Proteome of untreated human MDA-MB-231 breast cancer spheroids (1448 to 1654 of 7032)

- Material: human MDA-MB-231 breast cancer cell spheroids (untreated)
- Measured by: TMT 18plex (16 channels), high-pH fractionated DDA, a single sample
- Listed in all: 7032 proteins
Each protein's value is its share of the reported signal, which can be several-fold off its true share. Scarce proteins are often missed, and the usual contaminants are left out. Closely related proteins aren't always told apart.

| Symbol | Protein name | Amount (%) |
| --- | --- | --- |
| DLG1 | Disks large homolog 1 | 0.014 |
| RELA | Transcription factor p65 | 0.014 |
| ABCC1 | Multidrug resistance-associated protein 1 | 0.014 |
| VPS4A | Vacuolar protein sorting-associated protein 4A | 0.014 |
| CISD2 | CDGSH iron-sulfur domain-containing protein 2 | 0.014 |
| PRPSAP2 | Phosphoribosyl pyrophosphate synthase-associated protein 2 | 0.014 |
| RPL27 | Large ribosomal subunit protein eL27 | 0.014 |
| BCAT2 | Branched-chain-amino-acid aminotransferase, mitochondrial | 0.014 |
| TM9SF2 | Transmembrane 9 superfamily member 2 | 0.014 |
| LAMA5 | Laminin subunit alpha-5 | 0.014 |
| TFG | Protein TFG | 0.014 |
| NRDC | Nardilysin | 0.014 |
| ENPP1 | Ectonucleotide pyrophosphatase/phosphodiesterase family member 1 | 0.014 |
| GFM1 | Elongation factor G, mitochondrial | 0.014 |
| PSMD8 | 26S proteasome non-ATPase regulatory subunit 8 | 0.014 |
| PSMD14 | 26S proteasome non-ATPase regulatory subunit 14 | 0.014 |
| NCOA5 | Nuclear receptor coactivator 5 | 0.014 |
| CLASP1 | CLIP-associating protein 1 | 0.014 |
| ASCC3 | Activating signal cointegrator 1 complex subunit 3 | 0.014 |
| UFD1 | Ubiquitin recognition factor in ER-associated degradation protein 1 | 0.014 |
| NEMF | Ribosome quality control complex subunit NEMF | 0.014 |
| REEP5 | Receptor expression-enhancing protein 5 | 0.014 |
| GAR1 | H/ACA ribonucleoprotein complex subunit 1 | 0.014 |
| CTNNBL1 | Beta-catenin-like protein 1 | 0.014 |
| HMGB2 | High mobility group protein B2 | 0.014 |
| XPO7 | Exportin-7 | 0.014 |
| ATP6V1B2 | V-type proton ATPase subunit B, brain isoform | 0.014 |
| FKBP15 | FK506-binding protein 15 | 0.014 |
| RPL34 | Large ribosomal subunit protein eL34 | 0.014 |
| ACSS2 | Acetyl-coenzyme A synthetase, cytoplasmic | 0.014 |
| CD63 | CD63 antigen | 0.014 |
| CUL3 | Cullin-3 | 0.014 |
| NAGK | N-acetyl-D-glucosamine kinase | 0.014 |
| NCSTN | Nicastrin | 0.014 |
| WDR44 | WD repeat-containing protein 44 | 0.014 |
| TNS3 | Tensin-3 | 0.014 |
| STAG2 | Cohesin subunit SA-2 | 0.014 |
| FYCO1 | FYVE and coiled-coil domain-containing protein 1 | 0.014 |
| EIF3M | Eukaryotic translation initiation factor 3 subunit M | 0.014 |
| TMX3 | Protein disulfide-isomerase TMX3 | 0.014 |
| FABP5 | Fatty acid-binding protein 5 | 0.014 |
| PPID | Peptidyl-prolyl cis-trans isomerase D | 0.014 |
| RPS17 | Small ribosomal subunit protein eS17 | 0.014 |
| PWP2 | Periodic tryptophan protein 2 homolog | 0.014 |
| PTGR1 | Prostaglandin reductase 1 | 0.014 |
| MAN2B1 | Lysosomal alpha-mannosidase | 0.014 |
| ARL2 | ADP-ribosylation factor-like protein 2 | 0.014 |
| RFC4 | Replication factor C subunit 4 | 0.013 |
| CDC73 | Parafibromin | 0.013 |
| SF3B6 | Splicing factor 3B subunit 6 | 0.013 |
| DRG1 | Developmentally-regulated GTP-binding protein 1 | 0.013 |
| RAB18 | Ras-related protein Rab-18 | 0.013 |
| HMOX2 | Heme oxygenase 2 | 0.013 |
| WBP2 | WW domain-binding protein 2 | 0.013 |
| MAT2B | Methionine adenosyltransferase 2 subunit beta | 0.013 |
| SEC63 | Translocation protein SEC63 homolog | 0.013 |
| COL12A1 | Collagen alpha-1(XII) chain | 0.013 |
| ERC1 | ELKS/Rab6-interacting/CAST family member 1 | 0.013 |
| RPL32 | Large ribosomal subunit protein eL32 | 0.013 |
| RECQL | ATP-dependent DNA helicase Q1 | 0.013 |
| STX12 | Syntaxin-12 | 0.013 |
| MRPL37 | Large ribosomal subunit protein mL37 | 0.013 |
| NUP188 | Nucleoporin NUP188 | 0.013 |
| EPS15 | Epidermal growth factor receptor substrate 15 | 0.013 |
| MESD | LRP chaperone MESD | 0.013 |
| IPO4 | Importin-4 | 0.013 |
| KIF11 | Kinesin-like protein KIF11 | 0.013 |
| HPRT1 | Hypoxanthine-guanine phosphoribosyltransferase | 0.013 |
| PLBD2 | Putative phospholipase B-like 2 | 0.013 |
| TWF2 | Twinfilin-2 | 0.013 |
| STK38 | Serine/threonine-protein kinase 38 | 0.013 |
| CCDC86 | Coiled-coil domain-containing protein 86 | 0.013 |
| RBM4 | RNA-binding protein 4 | 0.013 |
| GAA | Lysosomal alpha-glucosidase | 0.013 |
| TRIOBP | TRIO and F-actin-binding protein | 0.013 |
| EML4 | Echinoderm microtubule-associated protein-like 4 | 0.013 |
| BCAR1 | Breast cancer anti-estrogen resistance protein 1 | 0.013 |
| SMARCA1 | SWI/SNF-related matrix-associated actin-dependent regulator of chromatin subfamily A member 1 | 0.013 |
| DPYD | Dihydropyrimidine dehydrogenase [NADP(+)] | 0.013 |
| BLVRB | Flavin reductase (NADPH) | 0.013 |
| WDHD1 | WD repeat and HMG-box DNA-binding protein 1 | 0.013 |
| PFDN2 | Prefoldin subunit 2 | 0.013 |
| SUN1 | SUN domain-containing protein 1 | 0.013 |
| PPP3CA | Protein phosphatase 3 catalytic subunit alpha | 0.013 |
| AACS | Acetoacetyl-CoA synthetase | 0.013 |
| LRP1 | Prolow-density lipoprotein receptor-related protein 1 | 0.013 |
| CDV3 | Protein CDV3 homolog | 0.013 |
| AIP | AH receptor-interacting protein | 0.013 |
| SCAMP3 | Secretory carrier-associated membrane protein 3 | 0.013 |
| MFN2 | Mitofusin-2 | 0.013 |
| CHMP1B | Charged multivesicular body protein 1b | 0.013 |
| SH3GLB2 | Endophilin-B2 | 0.013 |
| TPX2 | Targeting protein for Xklp2 | 0.013 |
| PPM1G | Protein phosphatase 1G | 0.013 |
| GOPC | Golgi-associated PDZ and coiled-coil motif-containing protein | 0.013 |
| PPP6C | Serine/threonine-protein phosphatase 6 catalytic subunit | 0.013 |
| SORD | Sorbitol dehydrogenase | 0.013 |
| TSR1 | Pre-rRNA-processing protein TSR1 homolog | 0.013 |
| RPS29 | Small ribosomal subunit protein uS14 | 0.013 |
| ZYX | Zyxin | 0.013 |
| PCBP2 | Poly(rC)-binding protein 2 | 0.013 |
| NCEH1 | Neutral cholesterol ester hydrolase 1 | 0.013 |
| PSAP | Prosaposin | 0.013 |
| HDAC1 | Histone deacetylase 1 | 0.013 |
| VPS13C | Intermembrane lipid transfer protein VPS13C | 0.013 |
| PIGS | GPI-anchor transamidase component PIGS | 0.013 |
| CLPX | ATP-dependent clpX-like chaperone, mitochondrial | 0.013 |
| SSRP1 | FACT complex subunit SSRP1 | 0.013 |
| MTREX | Exosome RNA helicase MTR4 | 0.013 |
| WBP11 | WW domain-binding protein 11 | 0.013 |
| RBM34 | RNA-binding protein 34 | 0.013 |
| ME2 | NAD-dependent malic enzyme, mitochondrial | 0.013 |
| BOP1 | Ribosome biogenesis protein BOP1 | 0.013 |
| TBC1D23 | TBC1 domain family member 23 | 0.013 |
| GALNT7 | N-acetylgalactosaminyltransferase 7 | 0.013 |
| LIMCH1 | LIM and calponin homology domains-containing protein 1 | 0.013 |
| GYS1 | Glycogen [starch] synthase, muscle | 0.013 |
| SCRN1 | Secernin-1 | 0.013 |
| STAT3 | Signal transducer and activator of transcription 3 | 0.013 |
| EHD2 | EH domain-containing protein 2 | 0.013 |
| PALLD | Palladin | 0.013 |
| IGF2BP2 | Insulin-like growth factor 2 mRNA-binding protein 2 | 0.013 |
| STX3 | Syntaxin-3 | 0.013 |
| XAB2 | Pre-mRNA-splicing factor SYF1 | 0.013 |
| MRPL19 | Large ribosomal subunit protein bL19m | 0.013 |
| P4HA2 | Prolyl 4-hydroxylase subunit alpha-2 | 0.013 |
| PRAF2 | PRA1 family protein 2 | 0.013 |
| GORASP2 | Golgi reassembly-stacking protein 2 | 0.013 |
| UBE2E1 | Ubiquitin-conjugating enzyme E2 E1 | 0.013 |
| U2SURP | U2 snRNP-associated SURP motif-containing protein | 0.013 |
| KCTD12 | BTB/POZ domain-containing protein KCTD12 | 0.013 |
| GDI1 | Rab GDP dissociation inhibitor alpha | 0.013 |
| PPFIA1 | Liprin-alpha-1 | 0.013 |
| SEC24D | Protein transport protein Sec24D | 0.013 |
| FN3KRP | Ketosamine-3-kinase | 0.013 |
| FNBP1 | Formin-binding protein 1 | 0.013 |
| CRNKL1 | Crooked neck-like protein 1 | 0.013 |
| ZC3H14 | Zinc finger CCCH domain-containing protein 14 | 0.013 |
| ILK | Scaffold protein ILK | 0.013 |
| TIPRL | TIP41-like protein | 0.013 |
| TRIR | Telomerase RNA component interacting RNase | 0.013 |
| PFKM | ATP-dependent 6-phosphofructokinase, muscle type | 0.013 |
| NUDCD3 | NudC domain-containing protein 3 | 0.013 |
| BMS1 | Ribosome biogenesis protein BMS1 homolog | 0.013 |
| UBL4A | Ubiquitin-like protein 4A | 0.013 |
| UBXN4 | UBX domain-containing protein 4 | 0.013 |
| STT3B | Dolichyl-diphosphooligosaccharide--protein glycosyltransferase subunit STT3B | 0.013 |
| PTGES2 | Prostaglandin E synthase 2 | 0.013 |
| CPSF1 | Cleavage and polyadenylation specificity factor subunit 1 | 0.013 |
| CRK | Adapter molecule crk | 0.013 |
| ARF1 | ADP-ribosylation factor 1 | 0.013 |
| CERT1 | Ceramide transfer protein | 0.013 |
| ZC3H18 | Zinc finger CCCH domain-containing protein 18 | 0.012 |
| GOLGA3 | Golgin subfamily A member 3 | 0.012 |
| PRKAA1 | 5'-AMP-activated protein kinase catalytic subunit alpha-1 | 0.012 |
| MRPL3 | Large ribosomal subunit protein uL3m | 0.012 |
| DSG2 | Desmoglein-2 | 0.012 |
| PCYT1A | Choline-phosphate cytidylyltransferase A | 0.012 |
| KRR1 | KRR1 small subunit processome component homolog | 0.012 |
| PPFIBP1 | Liprin-beta-1 | 0.012 |
| SYPL1 | Synaptophysin-like protein 1 | 0.012 |
| CC2D1A | Coiled-coil and C2 domain-containing protein 1A | 0.012 |
| DIABLO | Diablo IAP-binding mitochondrial protein | 0.012 |
| NADK2 | NAD kinase 2, mitochondrial | 0.012 |
| RAB27A | Ras-related protein Rab-27A | 0.012 |
| NAPA | Alpha-soluble NSF attachment protein | 0.012 |
| SH3BGRL | Adapter SH3BGRL | 0.012 |
| METAP2 | Methionine aminopeptidase 2 | 0.012 |
| GRHPR | Glyoxylate reductase/hydroxypyruvate reductase | 0.012 |
| CST3 | Cystatin-C | 0.012 |
| NCBP2 | Nuclear cap-binding protein subunit 2 | 0.012 |
| ZNF622 | Cytoplasmic 60S subunit biogenesis factor ZNF622 | 0.012 |
| CHP1 | Calcineurin B homologous protein 1 | 0.012 |
| SLC25A6 | ADP/ATP translocase 3 | 0.012 |
| CAVIN3 | Caveolae-associated protein 3 | 0.012 |
| CCDC93 | Coiled-coil domain-containing protein 93 | 0.012 |
| MAGT1 | Dolichyl-diphosphooligosaccharide--protein glycosyltransferase subunit MAGT1 | 0.012 |
| PRPF31 | U4/U6 small nuclear ribonucleoprotein Prp31 | 0.012 |
| CMAS | N-acylneuraminate cytidylyltransferase | 0.012 |
| PAFAH1B2 | Platelet-activating factor acetylhydrolase IB subunit alpha2 | 0.012 |
| GRSF1 | G-rich sequence factor 1 | 0.012 |
| ATP6V1E1 | V-type proton ATPase subunit E 1 | 0.012 |
| CYRIB | CYFIP-related Rac1 interactor B | 0.012 |
| SETD3 | Actin-histidine N-methyltransferase | 0.012 |
| NCAPH | Condensin complex subunit 2 | 0.012 |
| CDK11B | Cyclin-dependent kinase 11B | 0.012 |
| IFIT5 | Interferon-induced protein with tetratricopeptide repeats 5 | 0.012 |
| CEBPZ | CCAAT/enhancer-binding protein zeta | 0.012 |
| ACOX1 | Peroxisomal acyl-coenzyme A oxidase 1 | 0.012 |
| STIM1 | Stromal interaction molecule 1 | 0.012 |
| MRPL44 | Large ribosomal subunit protein mL44 | 0.012 |
| FXR2 | RNA-binding protein FXR2 | 0.012 |
| DDX19A | ATP-dependent RNA helicase DDX19A | 0.012 |
| PNPT1 | Polyribonucleotide nucleotidyltransferase 1, mitochondrial | 0.012 |
| VPS53 | Vacuolar protein sorting-associated protein 53 homolog | 0.012 |
| ARFGAP3 | ADP-ribosylation factor GTPase-activating protein 3 | 0.012 |
| TACC1 | Transforming acidic coiled-coil-containing protein 1 | 0.012 |
| ACTL6A | Actin-like protein 6A | 0.012 |
| UBLCP1 | Ubiquitin-like domain-containing CTD phosphatase 1 | 0.012 |
| KIF4A | Chromosome-associated kinesin KIF4A | 0.012 |
| ACADSB | Short/branched chain specific acyl-CoA dehydrogenase, mitochondrial | 0.012 |
| LARP7 | La-related protein 7 | 0.012 |
| LACTB2 | Endoribonuclease LACTB2 | 0.012 |
| USP8 | Ubiquitin carboxyl-terminal hydrolase 8 | 0.012 |
| BTF3 | Transcription factor BTF3 | 0.012 |
| PLEKHA5 | Pleckstrin homology domain-containing family A member 5 | 0.012 |
| ZW10 | Centromere/kinetochore protein zw10 homolog | 0.012 |